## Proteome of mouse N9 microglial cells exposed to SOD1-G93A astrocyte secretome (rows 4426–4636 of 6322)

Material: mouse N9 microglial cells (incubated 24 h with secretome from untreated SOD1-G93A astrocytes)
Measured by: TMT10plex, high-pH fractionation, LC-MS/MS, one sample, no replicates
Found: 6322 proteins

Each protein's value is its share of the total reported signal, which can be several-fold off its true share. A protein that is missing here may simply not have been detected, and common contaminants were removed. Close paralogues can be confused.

Gene,Protein,Share (ppm)
ARHGAP9,Protein Arhgap9,39
Gna11,Guanine nucleotide-binding protein subunit alpha-11,39
Ift80,Intraflagellar transport protein 80 homolog,38
Vmp1,Vacuole membrane protein 1,38
Cd82,CD82 antigen,38
Mkrn2,E3 ubiquitin-protein ligase makorin-2,38
Papss2,Bifunctional 3'-phosphoadenosine 5'-phosphosulfate synthase 2,38
NRF1,Nrf1 protein,38
Ccnd1,G1/S-specific cyclin-D1,38
Znf512,Zinc finger protein 512,38
Tango2,Transport and Golgi organization 2 homolog,38
Nudt16l1,Tudor-interacting repair regulator protein,38
Slc15a4,Solute carrier family 15 member 4,38
Larp4b,La-related protein 4B,38
Epg5,Ectopic P granules protein 5 homolog,38
Ctsf,Cathepsin F,38
Rala,Ras-related protein Ral-A,38
Mterf3,"Transcription termination factor 3, mitochondrial",38
Sipa1l2,Signal-induced proliferation-associated 1-like protein 2,38
GTF2H1,General transcription factor IIH subunit 1,38
FSD1L,FSD1-like protein,38
Poglut3,Protein O-glucosyltransferase 3,38
Them6,Protein THEM6,38
RNF25,E3 ubiquitin-protein ligase RNF25,38
Nr2c2ap,Nuclear receptor 2C2-associated protein,38
Atg2a,Autophagy-related protein 2 homolog A,38
Fbxo10,F-box only protein 10,38
Fbxo7,F-box only protein 7,38
Tax1bp3,Tax1-binding protein 3,38
Sqstm1,Sequestosome-1,38
SLMAP,Sarcolemmal membrane-associated protein,38
SLC27A1,Long-chain fatty acid transport protein 1,38
HMGCR,3-hydroxy-3-methylglutaryl coenzyme A reductase,38
GTF2H3,General transcription factor IIH subunit 3,38
GM20431,Protein Gm20431,38
Q6PIU9,Uncharacterized protein FLJ45252 homolog,38
Tmem126a,Transmembrane protein 126A,38
Noc4l,Nucleolar complex protein 4 homolog,38
Rabac1,Prenylated Rab acceptor protein 1,38
Pex1,Peroxisomal ATPase PEX1,38
Mtrfr,Mitochondrial translation release factor in rescue,38
Fmnl2,Formin-like protein 2,38
TRAF7,E3 ubiquitin-protein ligase TRAF7,38
Nrm,Nurim,38
Mmaa,"Methylmalonic aciduria type A homolog, mitochondrial",38
Kif20b,Kinesin-like protein KIF20B,38
SLC39A7,Solute carrier family 39,38
Ccdc51,Mitochondrial potassium channel,38
DCUN1D1,DCN1-like protein,38
Prune2,Protein prune homolog 2,38
Ifit1,Antiviral innate immune response effector IFIT1,38
Arl6,ADP-ribosylation factor-like protein 6,38
NAA30,N-alpha-acetyltransferase 30,37
Ngly1,Peptide-N(4)-(N-acetyl-beta-glucosaminyl)asparagine amidase,37
Gid8,Glucose-induced degradation protein 8 homolog,37
Ergic2,Endoplasmic reticulum-Golgi intermediate compartment protein 2,37
SCAMP2,Secretory carrier membrane protein 2,37
Irf8,Interferon regulatory factor 8,37
Gan,Gigaxonin,37
FAM60A,Protein FAM60A,37
Grcc10,Protein C10,37
Usp38,Ubiquitin carboxyl-terminal hydrolase 38,37
Pygl,"Glycogen phosphorylase, liver form",37
Mmab,Corrinoid adenosyltransferase MMAB,37
Ccdc6,Coiled-coil domain-containing protein 6,37
Chsy1,Chondroitin sulfate synthase 1,37
METTL7A1,"MCG20149, isoform CRA_a",37
TSEN34,tRNA-splicing endonuclease subunit Sen34,37
Sesn2,Sestrin-2,37
Txndc11,Thioredoxin domain-containing protein 11,37
COMMD5,COMM domain-containing protein 5,37
Daam2,Disheveled-associated activator of morphogenesis 2,37
Fkbp1a,Peptidyl-prolyl cis-trans isomerase FKBP1A,37
Atrn,Attractin,37
RBMS1,"RNA-binding motif, single-stranded-interacting protein 1",37
Tlr3,Toll-like receptor 3,37
KIF13A,Kinesin-like protein KIF13A,37
MRPS33,"28S ribosomal protein S33, mitochondrial",37
NOL8,Nucleolar protein 8,37
Q8C5K5,Uncharacterized protein CXorf38 homolog,37
PACSIN3,Protein kinase C and casein kinase II substrate protein 3,37
Pex26,Peroxisome assembly protein 26,37
Nek6,Serine/threonine-protein kinase Nek6,37
Alg9,"Alpha-1,2-mannosyltransferase ALG9",37
Pnkd,Probable thioesterase PNKD,37
EVI5,Ecotropic viral integration site 5 protein,37
KLHL20,Kelch-like protein 20,37
Nrde2,Nuclear exosome regulator NRDE2,37
Plcl1,Inactive phospholipase C-like protein 1,37
Timm9,Mitochondrial import inner membrane translocase subunit Tim9,37
Rab3a,Ras-related protein Rab-3A,37
Nat9,Alpha/beta-tubulin-N-acetyltransferase 9,37
Ndufaf3,NADH dehydrogenase [ubiquinone] 1 alpha subcomplex assembly factor 3,37
Pdlim2,PDZ and LIM domain protein 2,36
Tlk1,Serine/threonine-protein kinase tousled-like 1,36
TMEM186,RIKEN cDNA 4432406C05,36
Dhx58,ATP-dependent RNA helicase DHX58,36
Romo1,Reactive oxygen species modulator 1,36
Wfs1,Wolframin,36
Hps6,BLOC-2 complex member HPS6,36
DICER1,Endoribonuclease Dicer,36
RAD51,DNA repair protein RAD51 homolog 1,36
Was,Actin nucleation-promoting factor WAS,36
Fads1,Acyl-CoA (8-3)-desaturase,36
Ptpre,Receptor-type tyrosine-protein phosphatase epsilon,36
Nat2,Arylamine N-acetyltransferase 2,36
Iba57,"Iron-sulfur cluster assembly factor IBA57, mitochondrial",36
Lilrb4b,Leukocyte immunoglobulin-like receptor subfamily B member 4B,36
TPD52,Tumor protein D52,36
Q8VE95,UPF0598 protein C8orf82 homolog,36
Trp53rkb,"MCG14605, isoform CRA_c",36
Usp36,Ubiquitin carboxyl-terminal hydrolase 36,36
WBSCR16,RCC1-like G exchanging factor-like protein,36
Nudt2,Bis(5'-nucleosyl)-tetraphosphatase [asymmetrical],36
Ndufaf4,NADH dehydrogenase [ubiquinone] 1 alpha subcomplex assembly factor 4,36
Mbnl2,Muscleblind-like protein 2,36
Ascc2,Activating signal cointegrator 1 complex subunit 2,36
Ercc4,DNA repair endonuclease XPF,36
ST8SIA4,"CMP-N-acetylneuraminate-poly-alpha-2,8-sialyltransferase",36
Aurkb,Aurora kinase B,36
Suox,"Sulfite oxidase, mitochondrial",36
B3glct,"Beta-1,3-glucosyltransferase",36
Rap2c,Ras-related protein Rap-2c,36
CAMSAP1,Calmodulin-regulated spectrin-associated protein 1,36
Myorg,Myogenesis-regulating glycosidase,36
LARGE,Glycosyltransferase-like protein LARGE1,36
Aph1a,Gamma-secretase subunit APH-1A,36
Bola1,BolA-like protein 1,36
B4gat1,"Beta-1,4-glucuronyltransferase 1",36
Nlrc4,NLR family CARD domain-containing protein 4,36
Haus7,HAUS augmin-like complex subunit 7,36
Slc29a1,Equilibrative nucleoside transporter 1,36
NUDCD2,NudC domain-containing protein 2,36
Dlgap4,Disks large-associated protein 4,35
B4galt7,"Beta-1,4-galactosyltransferase 7",35
SAMSN1,SAM domain-containing protein SAMSN-1,35
Spats2,Spermatogenesis-associated serine-rich protein 2,35
Fbxl7,F-box/LRR-repeat protein 7,35
Emc6,ER membrane protein complex subunit 6,35
Tomm5,Mitochondrial import receptor subunit TOM5 homolog,35
Cpsf7,Cleavage and polyadenylation specificity factor subunit 7,35
Kif5a,Kinesin heavy chain isoform 5A,35
B4galt1,"Beta-1,4-galactosyltransferase 1",35
ARHGAP24,Rho GTPase-activating protein 24,35
NUMB,Numb protein,35
CACTIN,Cactin,35
MVK,Mevalonate kinase,35
Nme4,"Nucleoside diphosphate kinase, mitochondrial",35
TRIM3,Tripartite motif-containing protein 3,35
Ret,Proto-oncogene tyrosine-protein kinase receptor Ret,35
Trnau1ap,tRNA selenocysteine 1-associated protein 1,35
Reep4,Receptor expression-enhancing protein 4,35
Dido1,Death-inducer obliterator 1,35
Alkbh3,Alpha-ketoglutarate-dependent dioxygenase alkB homolog 3,35
Shprh,E3 ubiquitin-protein ligase SHPRH,35
Flvcr1,Choline/ethanolamine transporter FLVCR1,35
Aida,"Axin interactor, dorsalization-associated protein",35
Ppp2r5e,Serine/threonine-protein phosphatase 2A 56 kDa regulatory subunit epsilon isoform,35
Ocrl,Inositol polyphosphate 5-phosphatase OCRL,35
Satb2,DNA-binding protein SATB2,35
Ptdss1,Phosphatidylserine synthase 1,35
Arhgef19,Rho guanine nucleotide exchange factor 19,35
TAF6L,TAF6-like RNA polymerase II p300/CBP-associated factor-associated factor 65 kDa subunit 6L,35
Alkbh7,"Alpha-ketoglutarate-dependent dioxygenase alkB homolog 7, mitochondrial",35
Adcy7,Adenylate cyclase type 7,35
MOCS2,Molybdopterin synthase catalytic subunit,35
SRP19,Signal recognition particle 19 kDa protein,35
CHPF2,"MCG16489, isoform CRA_a",35
Cops7b,COP9 signalosome complex subunit 7b,35
CPEB4,Cytoplasmic polyadenylation element-binding protein 4,35
NUF2,Kinetochore protein Nuf2,35
TMEM199,Expressed sequence AI316787,35
Txndc17,Thioredoxin domain-containing protein 17,35
MRPS11,"28S ribosomal protein S11, mitochondrial",34
Rnf181,E3 ubiquitin-protein ligase RNF181,34
Nectin2,Nectin-2,34
Scrn3,Secernin-3,34
Mrc2,C-type mannose receptor 2,34
PIGK,GPI-anchor transamidase,34
MTX3,Protein Mtx3,34
Man2b2,Epididymis-specific alpha-mannosidase,34
Nxt1,NTF2-related export protein 1,34
Pak4,Serine/threonine-protein kinase PAK 4,34
EXTL2,Exostosin-like 2,34
GSK3A,Glycogen synthase kinase-3 alpha,34
Dhx32,Putative pre-mRNA-splicing factor ATP-dependent RNA helicase DHX32,34
KATNA1,Katanin p60 ATPase-containing subunit A1,34
Mettl6,tRNA N(3)-cytidine methyltransferase METTL6,34
ZFPL1,Zinc finger protein-like 1,34
Arl14ep,ARL14 effector protein,34
Smpd3,Sphingomyelin phosphodiesterase 3,34
Armc10,Armadillo repeat-containing protein 10,34
Hps3,BLOC-2 complex member HPS3,34
Slc7a2,Cationic amino acid transporter 2,34
CARD19,Protein 1110007C09Rik,34
Ttyh3,Protein tweety homolog 3,34
Hid1,Protein HID1,34
Tspan7,Tetraspanin-7,34
Homer3,Homer protein homolog 3,34
Pfkfb4,"6-phosphofructo-2-kinase/fructose-2,6-bisphosphatase 4",34
Khdc4,Protein 2810403A07Rik,34
ATP11A,Phospholipid-transporting ATPase,34
Usp32,Ubiquitin carboxyl-terminal hydrolase 32,34
TLE4,Transducin-like enhancer protein 4,34
WDR83,WD repeat domain-containing protein 83,34
Anks1a,Ankyrin repeat and SAM domain-containing protein 1A,34
Neu1,Sialidase-1,34
Lsm12,Protein LSM12,34
Micu2,"Calcium uptake protein 2, mitochondrial",34
Mettl21A,Protein N-lysine methyltransferase METTL21A,34
Gramd4,GRAM domain-containing protein 4,34